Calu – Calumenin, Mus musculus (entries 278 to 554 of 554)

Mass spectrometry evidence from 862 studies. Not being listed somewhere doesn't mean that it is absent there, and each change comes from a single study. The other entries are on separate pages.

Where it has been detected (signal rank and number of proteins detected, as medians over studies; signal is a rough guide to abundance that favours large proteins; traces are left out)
• naive CD8+ T cells; rank 1200 of 4700 (2 studies, 450 to 2000)
• alveolar macrophages; rank 1100 of 4000 (1 study)
• colon crypt stem cells; rank 720 of 1600 (1 study)
• colonic mucus; rank 710 of 1500 (1 study)
• blastocyst; rank 1200 of 4400 (3 studies, 1100 to 3300)
• T cells; rank 1400 of 6100 (3 studies, 790 to 2200)
• brainstem; rank 1300 of 5000 (2 studies, 880 to 1800)
• thalamus; rank 1800 of 8800 (1 study)
• 1-cell embryo; rank 950 of 2500 (1 study)
• AML cells; rank 1400 of 5600 (1 study)
• small intestine epithelium; rank 1300 of 4200 (2 studies, 790 to 1700)
• urine; rank 710 of 1300 (2 studies, 400 to 1000)
• hypothalamus; rank 1500 of 6200 (6 studies, 1100 to 2000)
• cornea (Mus musculus with Homo sapiens); rank 570 of 830 (1 study)
• bone marrow; rank 1300 of 4400 (4 studies, 470 to 2300)
• kidney tubules; rank 1500 of 6100 (2 studies, 1300 to 1800)
• mammary xenograft tumor (Homo sapiens with Mus musculus); rank 1800 of 8100 (1 study)
• preosteoclasts; rank 1500 of 5600 (1 study)
• LSK hematopoietic stem and progenitor cells; rank 800 of 1500 (1 study)
• brain; rank 1500 of 5100 (41 studies, middle half 930 to 1800)
• striatum; rank 1600 of 5700 (7 studies, 1300 to 3300)
• naive CD4+ T cells; rank 1200 of 3500 (4 studies, 1000 to 1600)
• MIN6 cells; rank 1600 of 5600 (2 studies, 550 to 2600)
• primary neurons; rank 1500 of 5000 (2 studies, 550 to 2500)
• triceps brachii muscle; rank 960 of 2000 (1 study)
• embryo; rank 1600 of 5400 (2 studies, 1500 to 1700)
• cerebrospinal fluid; rank 960 of 1900 (4 studies, 510 to 990)
• nucleus accumbens; rank 1600 of 5400 (1 study)
• EpH4 cells; rank 940 of 1800 (1 study)
• C2C12 cells; rank 1700 of 6100 (2 studies, 610 to 2900)
• left atrium; rank 1600 of 5300 (2 studies, 480 to 2800)
• subcutaneous adipose tissue; rank 1800 of 6200 (2 studies, 1600 to 1900)
• pancreatic islets; rank 1700 of 5900 (5 studies, 810 to 2800)
• nucleus pulposus; rank 1500 of 4300 (1 study)
• activated CD4+ T cells; rank 1600 of 4600 (2 studies, 1400 to 1700)
• round spermatids; rank 1800 of 6100 (2 studies, 1800 to 1900)
• cortex; rank 1200 of 2500 (5 studies, 400 to 2000)
• right atrium; rank 1800 of 5500 (2 studies, 490 to 3100)
• Hoxb8-derived neutrophils; rank 1500 of 3900 (1 study)
• spinal cord; rank 1400 of 3400 (4 studies, 820 to 2300)
• ventral tegmental area; rank 1400 of 3200 (1 study)
• motor cortex; rank 1100 of 2100 (1 study)
• hippocampus; rank 1600 of 4300 (40 studies, middle half 1300 to 1800)
• gastric epithelial cells; rank 1700 of 4400 (1 study)
• monocytic MDSCs; rank 1100 of 1900 (1 study)
• lung neutrophils; rank 1600 of 4000 (2 studies, 1300 to 1900)
• 2-cell embryo; rank 1200 of 2200 (1 study)
• synovial fluid; rank 1200 of 2000 (1 study)
• metaphase II oocytes; rank 1100 of 1600 (1 study)
• immortalized macrophages; rank 2000 of 4900 (1 study)
• splenic CD4+ T cells; rank 1200 of 1700 (1 study)
• bone marrow-derived macrophages (Mus musculus with Mycobacterium avium); rank 1400 of 2100 (1 study)
• morula; rank 1700 of 3300 (1 study)
• lineage-negative bone marrow cells; rank 2000 of 4000 (1 study)
• prefrontal cortex; rank 2300 of 5600 (4 studies, 1400 to 2900)
• late 1-cell embryo; rank 2400 of 5200 (2 studies, 1800 to 3000)
• late 2-cell embryo; rank 2400 of 5200 (2 studies, 1900 to 2900)
• RAW264.7 cells (Mus musculus with Streptococcus suis); rank 1800 of 2800 (1 study)
• 4-cell embryo; rank 2100 of 3600 (2 studies, 1400 to 2900)
• corpus callosum; rank 2600 of 5100 (2 studies, 2100 to 3100)

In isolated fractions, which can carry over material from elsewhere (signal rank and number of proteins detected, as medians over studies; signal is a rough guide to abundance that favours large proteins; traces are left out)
• 8661 pancreatic cancer cells, culture medium; rank 12 of 2600 (1 study)
• 9091 pancreatic cancer cells, culture medium; rank 22 of 2700 (1 study)
• small intestinal epithelial cells, membranes; rank 40 of 6400 (1 study)
• hepatic stellate cells, membranes; rank 43 of 3900 (1 study)
• primary myoblasts, cytoplasm; rank 53 of 3800 (1 study)
• fibroblasts, culture medium; rank 43 of 1900 (2 studies, 33 to 53)
• mesothelial cells, membranes; rank 85 of 6000 (1 study)
• cancer-associated fibroblasts, culture medium; rank 66 of 3400 (1 study)
• embryonic fibroblasts, membranes; rank 93 of 3700 (1 study)
• brain, RNA-bound proteins (XRNAX); rank 41 of 670 (1 study)
• dermal fibroblasts, culture medium; rank 55 of 1100 (2 studies, 46 to 64)
• hepatic stellate cells, cytosol; rank 96 of 3100 (1 study)
• 3T3-J2 fibroblasts, culture medium; rank 70 of 1100 (1 study)
• brown adipocytes, mitochondria; rank 120 of 3200 (1 study)
• dental epithelium, nucleus; rank 100 of 2000 (1 study)
• brain endothelial cells, culture medium; rank 110 of 2000 (1 study)
• RAW264.7 cells, extracellular vesicles; rank 75 of 930 (1 study)
• keratinocytes, culture medium; rank 46 of 330 (1 study)
• C2C12 myotubes, culture medium; rank 92 of 1200 (1 study)
• adipocytes, extracellular vesicles; rank 120 of 1800 (1 study)
• prostate dorsolateral lobe, extracellular matrix; rank 110 of 1200 (1 study)
• small intestinal epithelial cells, cytosol; rank 230 of 4900 (1 study)
• astrocytes, culture medium; rank 190 of 3400 (1 study)
• pancreatic cancer cells, culture medium; rank 180 of 2800 (1 study)
• embryonic stem cells, cell surface; rank 110 of 1000 (1 study)
• embryonic fibroblasts, culture medium; rank 170 of 2300 (2 studies, 25 to 310)
• pancreas, soluble fraction; rank 240 of 4000 (1 study)
• dental epithelium, cytoplasm; rank 110 of 790 (1 study)
• Melan-a cells, culture medium; rank 120 of 850 (1 study)
• Tm1 cells, culture medium; rank 140 of 940 (1 study)
• J774 macrophages, light membranes; rank 260 of 3100 (1 study)
• brown adipose tissue, mitochondria; rank 320 of 4300 (1 study)
• C2C12 cells, cytoplasm; rank 410 of 6900 (1 study)
• reprogrammed hepatocytes, culture medium; rank 210 of 1700 (1 study)
• gonadal white adipocytes, culture medium; rank 470 of 6900 (1 study)
• skeletal muscle, soluble fraction; rank 320 of 3100 (1 study)
• primary hepatocytes, insoluble fraction; rank 270 of 2200 (1 study)
• primary hepatocytes, culture medium; rank 320 of 2900 (1 study)
• embryonic stem cells, mitotic chromosomes; rank 340 of 3100 (1 study)
• cortical cultures, culture medium (Mus musculus with Human alphaherpesvirus 1); rank 310 of 2600 (1 study)
• placenta, extracellular vesicles; rank 220 of 1200 (1 study)
• bone marrow, membranes; rank 580 of 8500 (1 study)
• lung, insoluble fraction; rank 280 of 2000 (1 study)
• lung, soluble fraction; rank 280 of 1900 (1 study)
• lung, extracellular vesicles; rank 330 of 2600 (1 study)
• cortical cultures, culture medium; rank 340 of 2500 (1 study)
• triceps brachii muscle, soluble fraction; rank 190 of 720 (1 study)
• embryonic fibroblasts, cell surface; rank 170 of 570 (1 study)
• brain microvessels, microvascular fragments; rank 730 of 9100 (1 study)
• retina outer nuclear layer, outer nuclear layer; rank 440 of 3200 (1 study)
• heart, membranes; rank 570 of 4900 (1 study)
• bone marrow neutrophils, neutrophil extracellular traps (Mus musculus with SFTS virus); rank 530 of 4200 (1 study)
• lung, nuclear extract; rank 720 of 7400 (1 study)
• frontal cortex, synaptosomes; rank 510 of 3000 (1 study)
• spinal cord, insoluble fraction; rank 590 of 3800 (1 study)
• heart, mitochondria; rank 400 of 1700 (1 study)
• bone marrow-derived dendritic cells, phagosomes; rank 480 of 2300 (1 study)
• mesothelial cells, cytosol; rank 670 of 4200 (1 study)
• liver, cytoplasm; rank 850 of 6600 (1 study)
• liver, mitochondria; rank 490 of 2100 (2 studies, 420 to 560)
• E0771 LM2 cells, plasma membrane; rank 640 of 3300 (1 study)
• stem cells, chromatin; rank 750 of 4300 (1 study)
• inferior colliculus, synaptosome-enriched P2 fraction; rank 820 of 4700 (1 study)
• kidney, nuclear extract; rank 1000 of 7200 (1 study)
• retina, membranes; rank 780 of 4200 (1 study)
• induced regulatory T cells, cell surface; rank 600 of 2400 (1 study)
• tail tendon, soluble fraction; rank 630 of 2600 (1 study)
• cerebral cortex, synaptoneurosomes; rank 1200 of 8600 (1 study)
• embryonic stem cells, cytosol; rank 740 of 3300 (1 study)
• brain, extracellular vesicles; rank 710 of 2900 (2 studies, 300 to 1100)
• liver, nuclear extract; rank 1100 of 6500 (1 study)
• retina photoreceptor segments, photoreceptor segments; rank 790 of 3000 (1 study)
• gastrocnemius muscle, soluble fraction; rank 940 of 4300 (1 study)
• hippocampus, synaptosomes; rank 800 of 3000 (3 studies, 560 to 2100)
• dermal microvascular endothelial cells, extracellular vesicles; rank 990 of 3300 (1 study)
• embryonic stem cells, nucleus; rank 1800 of 6700 (1 study)
• bone marrow, cytoplasm; rank 2000 of 8000 (1 study)
• cerebral cortex, cytosol; rank 2400 of 8200 (1 study)

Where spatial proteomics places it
• endoplasmic reticulum and golgi apparatus; E14TG2a cells
• endoplasmic reticulum; cortical neurons

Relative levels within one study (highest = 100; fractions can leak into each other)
• right atrium 100, left atrium 98, left ventricle 80, right ventricle 47
• liver 100, kidney 61, brain 50
• lung 100, thymus 96, spleen 56, kidney 32
• MII oocytes 100, blastocyst 61, 4-cell embryo 59, late 2-cell embryo 58, down to 8-cell embryo 27
• cultured microglia 100, microglia 59, BV-2 cells 43
• heart 100, subcutaneous white adipose tissue 99, skeletal muscle 88, liver 85, down to bone marrow 13
• sciatic nerve 100, dorsal root ganglion 61, paw skin 42, dorsal spinal cord 29
• fractions of 4T1 cells: motile vesicles 100, 2800 g pellet 30, blebbisomes 28, large extracellular vesicles 10, down to small extracellular vesicles 2

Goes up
• low-quality vs standard-quality feeder layer, medium at 6 h, in conditioned medium of lethally irradiated mouse 3T3-J2 fibroblast feeder cells: 1.7-fold (n=3)
• low-quality vs standard-quality feeder layer, medium at 16 h, in conditioned medium of lethally irradiated mouse 3T3-J2 fibroblast feeder cells: 1.6-fold (n=3)
• obese vs lean mice, ultracentrifugation-isolated AdEVs, in adipocyte-derived extracellular vesicles from epididymal white adipose tissue of male C57BL/6J mice, isolated by ultracentrifugation: 1.9-fold (n=4)
• activated vs naive, in primary B cells from mouse lymph nodes: 1.7-fold (n=3)
• Compound 27 Elovl1 inhibitor (5 days) vs vehicle, in cytoplasmic fraction of bone marrow cells from INR leukemic mice co-cultured with bone marrow endothelial cells: 1.6-fold (n=3)
• M1 polarisation vs M0, wild-type macrophages, in conditioned medium (secretome) of cultured wild-type mouse bone marrow-derived macrophages: 1.6-fold (n=4)
• insulin (10 nM, 6 h) vs untreated, in conditioned serum-free medium of differentiated C2C12 myotubes: 3-fold (n=5)
• Acly shRNA knockdown vs control, in mouse C3H10T1/2 cells: 1.7-fold (n=3)
• CD3/CD28 activation for 24 h vs non-stimulated, empty vector, in primary CD4+ T cells from mice transduced with an empty vector: 1.5-fold (n=4)
• CD3/CD28 activation for 48 h vs non-stimulated, empty vector, in primary CD4+ T cells from mice transduced with an empty vector: 1.7-fold (n=4)
• neonatal vs normal-hearing adult, in cochleae of male BALB/c mice vs cochleae of adult male BALB/c mice: 2.6-fold (n=3)
• lysolecithin lesion at 7 dpi vs no injection, in corpus callosum of mice: 1.7-fold (n=4)
• lysolecithin lesion at 14 dpi vs no injection, in corpus callosum of mice: 1.5-fold (n=5)
• CYLD-deficient vs wild-type, day 3 of reprogramming, in mouse embryonic fibroblasts and early iPSC colonies during reprogramming with Yamanaka factors: 2.2-fold (n=3)
• CYLD-deficient vs wild-type, day 4 of reprogramming, in mouse embryonic fibroblasts and early iPSC colonies during reprogramming with Yamanaka factors: 1.9-fold (n=3)
• Dmxl1 and Dmxl2 double knockout vs control sgRNA, in conditioned Opti-MEM medium (secretome) of doxycycline-induced Cas9 mouse embryonic fibroblasts: 4.5-fold (n=5)
• Ctu1 knockout vs control, both DMSO, in mouse EPP2 pancreatic cancer cells with doxycycline-induced Cas9: 1.7-fold (n=5)
• Elp3 knockout vs control, both DMSO, in mouse EPP2 pancreatic cancer cells with doxycycline-induced Cas9: 2.1-fold (n=5)
• 50 nM rapamycin (40 h) vs DMSO in control cells, in mouse EPP2 pancreatic cancer cells with doxycycline-induced Cas9: 1.8-fold (n=5)
• Elp3 knockout vs control, both with 50 nM rapamycin, in mouse EPP2 pancreatic cancer cells with doxycycline-induced Cas9: 1.5-fold (n=5)
• 50 nM rapamycin (40 h) vs DMSO in Ctu1 knockout cells, in mouse EPP2 pancreatic cancer cells with doxycycline-induced Cas9: 1.6-fold (n=5)
• microgravity vs artificial 1 g, both during spaceflight, in femoral diaphysis of C57BL/6J mice flown on the International Space Station: 2-fold (n=5)
• 120 h vs 0 h, in mouse embryonic stem cell-derived gastruloids: 1.7-fold (n=3)
• Bud23 knockout (Mck-Cre) vs Cre-negative littermate control, in hearts of 26-day-old Bud23 fl/fl mice: 1.5-fold (n=3)
• heterozygous Chchd10 mutant knock-in vs wild type, in heart tissue of mice: 3-fold (n=4)
• cardiac-specific Cox10 knockout vs wild type, in heart of young mice: 1.4-fold (n=5)
• AAV wild-type Rbm20 vs PBS, in wild-type mice, in hearts of mice: 1.8-fold (n=4)
• Rbm20-R636Q homozygous (DCM) vs wild type, both given PBS, in hearts of mice: 1.6-fold (n=4)
• Rbm20 P635L knock-in vs wild type, in NP-40 soluble fraction of left ventricles of 14-17 week old mice: 1.5-fold (n=6)
• Rbm20 R636Q knock-in vs wild type, in NP-40 soluble fraction of left ventricles of 14-17 week old mice: 1.4-fold (n=6)
• high-fat diet-induced obesity vs chow-fed control, in inguinal white adipose tissue of adult male C57BL/6J mice: 2.1-fold (n=5)
• wild-type Citrobacter rodentium infection vs uninfected, in intestinal epithelial cells isolated from the colon of mice: 1.4-fold (n=2)
• unilateral ureteral obstruction vs sham operation, in kidney of adult mice: 4.7-fold (n=5)
• liver-specific Uox knockout vs control, in kidney of mice with hepatocyte-specific Uox deletion and control mice: 1.8-fold (n=6)
• Slc33a1 knockout with empty vector vs Slc33a1 cDNA add-back, in Slc33a1 knockout KPK mouse lung cancer cells: 1.6-fold (n=3)
• high-fat diet, L-NAME and chronic hypoxia vs standard chow diet, in left ventricle of adult mice: 1.5-fold (n=5)
• DEN-induced tumor vs saline-treated liver, in mitochondria isolated from liver of adult C3H/HeJ mice: 3.1-fold (n=8)
• DEN-induced tumor vs nontumor tissue of DEN-treated mice, in mitochondria isolated from liver of adult C3H/HeJ mice: 2.5-fold (n=9)
• Apc/Smad4 intestinal cancer cachexia vs wild-type littermates, males, in liver of C57BL/6N-background mice: 1.6-fold (n=2)
• SEKI melanoma xenograft cachexia vs tumour-free controls, females, in liver of BALB/c nude mice: 1.5-fold (n=2)
• SEKI melanoma xenograft cachexia vs tumour-free controls, males, in liver of BALB/c nude mice: 1.5-fold (n=2)
• CCl4 vs olive oil control, in liver of male C57BL/6 mice: 1.3-fold (n=3)
• hepatocyte Tsc1 knockout with RagA GTP vs wild type, in livers of adult female mice after 24 h fasting: 1.6-fold (n=4)
• hepatocyte-specific Atg7 knockout vs control, in cytoplasmic fraction of livers from 3-month-old C57BL/6 mice: 2-fold
• hepatocyte Atg7 knockout with p62 S351A vs control, in cytoplasmic fraction of livers from 3-month-old C57BL/6 mice: 1.8-fold
• C26 tumour-bearing cachexia vs PBS control, both vehicle-treated, in liver of adult male CD2F1 mice: 1.6-fold (n=4)
• bleomycin vs saline, in Vcan heterozygous mice, in lung tissue of mice: 1.6-fold (n=3)
• IL-4 vs untreated, in cultured primary mouse mast cells: 1.8-fold (n=4)
• IgE and IL-4 vs untreated, in cultured primary mouse mast cells: 2-fold (n=4)
• day 21 vs day 7 of osteogenic differentiation, in matrix vesicles isolated from extracellular matrix of MC3T3-E1 mouse osteoblast cultures: 2.1-fold (n=3)
• beta-cell Vps41 knockout vs floxed control, in pancreatic islets of female mice: 2.5-fold (n=3)
• beta-cell Atg7 knockout vs littermate control, in islets of Langerhans from young adult mice: 1.6-fold (n=3)
• DMXAA (4 h) vs DMSO, in serum-free conditioned medium of mouse RAW264.7 macrophage cells: 2-fold (n=3)
• Maea conditional knockout (Vav1-Cre) vs wild type, in sorted blood reticulocytes of mice: 1.5-fold (n=2)
• rd10 retinal degeneration vs wild type, in retinas of young adult C57BL/6J mice raised in the dark until P28 then in cyclic light: 2.2-fold (n=6)
• Pkp2 conditional knockout vs control, in right ventricle of mice: 1.5-fold (n=5)
• high-fat diet, L-NAME and chronic hypoxia vs standard chow diet, in right ventricle of adult mice: 1.8-fold (n=4)
• chronic hypoxia vs standard chow diet (normoxia), in right ventricle of adult mice: 1.9-fold (n=4)
• round spermatids vs late diplotene spermatocytes, in sorted male germ cells from mouse testis: 1.8-fold (n=3)
• smooth muscle-specific LRP1 knockout vs wild type, in superior mesenteric artery of 14-week-old mice: 4.5-fold (n=4)
• embryonic day 14.5 vs embryonic day 12.5, in laser-capture microdissected tail tendon bundles of C57BL/6 mouse embryos: 2-fold (n=3)
• human aromatase overexpression (AROM+) vs wild type, in testis of 11-month-old male mice: 1.6-fold (n=3)
• NHWD870 (4 mg/kg, 3 weeks) vs untreated, in testis of six-week-old male C57 mice: 1.3-fold (n=3)

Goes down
• 8-cell embryo vs 4-cell embryo, in mouse oocytes and preimplantation embryos: 2.2-fold (n=3)
• trametinib plus nintedanib (3 days) vs untreated, in secreted proteins in concentrated culture supernatant of mouse 9091 pancreatic cancer cells: 7.1-fold (n=3)
• trametinib plus nintedanib (7 days) vs untreated, in secreted proteins in concentrated culture supernatant of mouse 9091 pancreatic cancer cells: 4-fold (n=3)
• MYCi361 vs untreated, both activated, in primary B cells from mouse lymph nodes: 1.6-fold (n=3)
• blastocyst vs full-grown oocyte, in blastocysts from C57BL/6J female x PWK/PhJ male mice, cultured in vitro from 8-cell embryos vs full-grown oocytes of C57BL/6J female mice: 2.3-fold (n=2)
• 4 weeks vs 1 week of age, in brain of C57BL/6J mice: 2.2-fold (n=9)
• LPS (48 h) vs unchallenged, wild type mice, in bronchoalveolar lavage fluid of mice: 3.2-fold
• LPS (48 h) vs unchallenged, mannose receptor knockout mice, in bronchoalveolar lavage fluid of mice: 3.4-fold
• DSS colitis day 10 vs healthy, in decellularized extracellular matrix of colon from mice: 5.5-fold (n=5)
• day 3 vs day 0 of reprogramming, CYLD-deficient, in mouse embryonic fibroblasts and early iPSC colonies during reprogramming with Yamanaka factors: 1.8-fold (n=3)
• 48 h of epiblast-like cell induction vs untreated, in mouse embryonic stem cells (E14TG2a) differentiated towards epiblast-like cells: 1.8-fold (n=4)
• 72 h of epiblast-like cell induction vs untreated, in mouse embryonic stem cells (E14TG2a) differentiated towards epiblast-like cells: 2-fold (n=4)
• serum/LIF steady state vs 2iL ground state, in mouse E14Tg2a embryonic stem cells: 2.7-fold (n=3)
• epiblast-like stem cells (72 h) vs 2iL ground state, in mouse E14Tg2a embryonic stem cells: 1.7-fold (n=3)
• 2iL to serum/LIF for 3 days vs 2iL, in mouse E14Tg2a embryonic stem cells: 1.8-fold (n=3)
• 2iL to serum/LIF for 7 days vs 2iL, in mouse E14Tg2a embryonic stem cells: 1.6-fold (n=3)
• XO vs XX wild type, in female 1.8 XX mouse embryonic stem cells: 1.7-fold (n=6)
• epiblast-like cells (48 h differentiation) vs naive embryonic stem cells, both wild type, in epiblast-like cells differentiated for 48 h from mouse J1 embryonic stem cells vs naive mouse J1 embryonic stem cells cultured in 2i/LIF: 1.8-fold (n=3)
• Kdm5b knockout pool vs wild type, both with 50 mM ethanol for 24 h, in immortalized adult-derived mouse microglial (IMG) cells: 1.6-fold (n=3)
• 4 weeks vs 1 week of age, in kidney of C57BL/6J mice: 2.6-fold (n=10)
• late 1-cell embryo vs MII oocyte, in mouse oocytes and preimplantation embryos: 1.7-fold (n=3)
• Slc6a6 (TauT) knockout vs wild type, in Lin-negative leukemia stem cells sorted from spleens of leukemic mice: 1.6-fold (n=5)
• NPLC0393 vs no NPLC0393, both with CCl4, in liver of male C57BL/6 mice: 1.3-fold (n=3)
• 4 weeks vs 1 week of age, in liver of C57BL/6J mice: 1.6-fold (n=10)
• E15.5 vs E14, in neocortex lysate of CD-1 mice: 1.7-fold (n=3)
• valinomycin vs vehicle, in mouse NIH-3T3 fibroblasts: 3.2-fold (n=3)
• cerulein-induced acute pancreatitis vs sham, in pancreas of mice: 1.5-fold (n=6)
• BB94 vs DMSO, in conditioned medium of cultured pancreatic cancer cells derived from KPCP mouse tumors: 1.5-fold (n=3)
• 24 h 2D culture of primary hepatocytes vs whole liver, in primary hepatocytes isolated from liver of adult male C57BL/6NTac mice and 2D-cultured vs liver of adult male C57BL/6NTac mice: 2.1-fold (n=8)
• IFN-γ activation vs resting, in phagosomes isolated from RAW264.7 mouse macrophages: 8.2-fold (n=3)

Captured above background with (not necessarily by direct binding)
• anti-MYT1L pull-down vs IgG control, in heterozygous Myt1l mutant mice, in immunoprecipitates from brain hemispheres of newborn (P0) mice: 210-fold (n=3)
• anti-MYT1L pull-down vs IgG control, in homozygous Myt1l mutant mice, in immunoprecipitates from brain hemispheres of newborn (P0) mice: 160-fold (n=3)
• doxycycline-induced V2 complementation vs no doxycycline, in BiCAP GFP-trap pull-downs of FAM134B1-Venus fragment complexes from C2C12 myotubes: 4.2-fold (n=4)
• CD5-OST pull-down vs wild-type control pull-down, not stimulated, in Strep-Tactin pull-downs from short-term expanded primary CD4+ T cells of mice: 8.9-fold (n=3)
• CD5-OST pull-down vs wild-type control pull-down, anti-CD3 and anti-CD4 stimulation for 30 s, in Strep-Tactin pull-downs from short-term expanded primary CD4+ T cells of mice: 6.1-fold (n=3)
• CD5-OST pull-down vs wild-type control pull-down, anti-CD3 and anti-CD4 stimulation for 300 s, in Strep-Tactin pull-downs from short-term expanded primary CD4+ T cells of mice: 6.5-fold (n=3)
• wild-type bait pull-down vs control pull-down, in affinity pull-downs from cultured mouse cells: quantified only in wild-type bait (n=3)
• TurboID pull-down vs general negative control, in TurboID streptavidin pull-downs from mouse embryonic fibroblast cells: 3.1-fold (n=5)
• EU-labelled vs no-EU control, 2 h of NANOG degradation, in EU-RNA click-chemistry pull-downs from mouse embryonic stem cells: 2.4-fold (n=3)
• EU-labelled vs no-EU control, 6 h of NANOG degradation, in EU-RNA click-chemistry pull-downs from mouse embryonic stem cells: 2.5-fold (n=3)
• MBD3-3xFLAG pull-down vs untagged control pull-down, in anti-FLAG pull-downs from nuclear extract of mouse epiblast stem cells: quantified only in MBD3-FLAG (n=3)
• GST-Zfp697 pull-down vs GST alone, in GST pull-downs from nuclear extracts of livers of adult male C57BL/6N mice: quantified only in GST-Zfp697 (n=3)
• B2 SINE 5' fragment RNA pull-down vs biotin-only pull-down, in sciatic nerve axoplasm of mice, pulled down with biotinylated RNA: 3.5-fold (n=3)
• B2 SINE 3' fragment RNA pull-down vs biotin-only pull-down, in sciatic nerve axoplasm of mice, pulled down with biotinylated RNA: 3-fold (n=3)

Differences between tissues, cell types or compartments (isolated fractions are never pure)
• MoVes vs small EVs, in extracellular vesicles from mouse 4T1 breast cancer cells: 60-fold higher (n=3)
• MoVes vs large EVs, in extracellular vesicles from mouse 4T1 breast cancer cells: 8.3-fold higher (n=3)
• pericentric heterochromatin vs whole nuclei, brain, in Mus musculus brain: 26-fold lower (n=3)
• brain capillary fraction vs whole brain lysate, in Mus musculus: 2.3-fold higher (n=4)
• isolated brain endothelial cells vs full brain tissue, in Mus musculus: 3.6-fold higher (n=4)
• GFP-positive interneurons vs GFP-negative cells, both sham, in Mus musculus: 1.6-fold lower (n=6)
• dorsal spinal cord vs dorsal root ganglia, in Mus musculus: 2.1-fold lower (n=6)
• liver vs brain, in Mus musculus: 2-fold higher (n=2)
• pericentric heterochromatin vs whole nuclei, liver, in Mus musculus liver: 43-fold lower (n=3)
• liver vs brain, in Mus musculus: 1.5-fold higher (n=2)
• lung vs kidney, in Mus musculus: 2.7-fold higher (n=3)
• lung vs liver, ZT7, in Mus musculus nuclear extract: 3.5-fold higher (n=3)
• sorted mast cells vs total peritoneal exudate cells, in Mus musculus: 2-fold lower (n=6)
• outer nuclear layer vs photoreceptor segments, in control mice, in Mus musculus: 2.1-fold higher (n=6)
• right atrium vs right ventricle, in heart tissue of mice: 2.1-fold higher (n=3)

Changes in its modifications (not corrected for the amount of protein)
• S60 phosphorylation (O35887): dexamethasone vs untreated, both insulin-stimulated, in mouse 3T3-L1 adipocytes differentiated in culture: 1.7-fold lower (n=4)
• S60 phosphorylation (O35887): dexamethasone vs untreated, both unstimulated, in mouse 3T3-L1 adipocytes differentiated in culture: 1.6-fold lower (n=4)
• S69 phosphorylation (O35887): HBSS starvation (1 h) vs fed DMEM, in ULK1-re-expressing cells, in ULK1/ULK2 double knockout mouse embryonic fibroblasts: 1.9-fold lower (n=5)
• S69 phosphorylation (O35887): day 3 vs day 1 after plating, Erk1 R84H, in mouse NIH3T3 cell clones stably expressing human Erk1: 1.8-fold lower (n=3)
• T65 phosphorylation (O35887): chronic insulin vs untreated, both insulin-stimulated, in mouse 3T3-L1 adipocytes differentiated in culture: 2-fold higher (n=4)
• Y47 phosphorylation (O35887): pilocarpine-induced status epilepticus vs mock treatment, both 24 h after, diazepam given to both, in hippocampus of adult male C57BL/6N mice: 1.3-fold higher (n=4)
• Y47 phosphotyrosine (O35887): Fgfr2 lacking exon 18 vs full-length Fgfr2, in mouse NMuMG mammary epithelial cells stably expressing the indicated construct: quantified only in Fgfr2-FL (n=3)